## NCU03737 Elongation factor Tu in Neurospora crassa

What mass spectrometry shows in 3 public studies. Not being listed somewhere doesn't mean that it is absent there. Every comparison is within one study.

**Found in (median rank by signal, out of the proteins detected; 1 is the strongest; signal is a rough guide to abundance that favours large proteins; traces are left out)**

- cultured cells	#150 of 3200 (2 studies, 130 to 170)
- conidia	#270 of 3600 (1 study)
- mycelium	#340 of 3600 (1 study)